Sus scrofa GPRC5A (G protein-coupled receptor class C group 5 member A) [A0A287BNF5]

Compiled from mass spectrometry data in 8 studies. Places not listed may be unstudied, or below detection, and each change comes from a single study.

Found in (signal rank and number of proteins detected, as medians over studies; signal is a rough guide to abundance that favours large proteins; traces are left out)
• lung | no. 230 of 4600 (1 study)
• IPEC-J2 cells | no. 210 of 2000 (1 study)
• IPEC-J2 cells (Sus scrofa with Salmonella enterica) | no. 340 of 2100 (1 study)
• lung | no. 620 of 4200 (2 studies, 450 to 790)
• anterior pituitary cells | no. 1500 of 6400 (1 study)
• lung upper lobe | no. 1300 of 2900 (1 study)
• lung lower lobe | no. 1400 of 3200 (1 study)
• pancreatic ductal organoids | no. 2500 of 8300 (1 study)
• cecum | no. 1900 of 3500 (1 study)
• distal colon | no. 1800 of 3200 (1 study)